DAD1 – Dolichyl-diphosphooligosaccharide--protein glycosyltransferase subunit DAD1 in Oryza sativa

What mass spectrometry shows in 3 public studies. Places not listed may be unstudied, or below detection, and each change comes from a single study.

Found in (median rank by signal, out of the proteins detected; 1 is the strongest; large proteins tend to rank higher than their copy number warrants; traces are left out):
seedling | no. 1900 of 4200 (1 study)
seed | no. 2400 of 6000 (1 study)
leaf | no. 2500 of 5400 (2 studies, 1600 to 3300)

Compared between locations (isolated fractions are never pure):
Oryza sativa | seed vs leaf | 1.5-fold higher (n=3)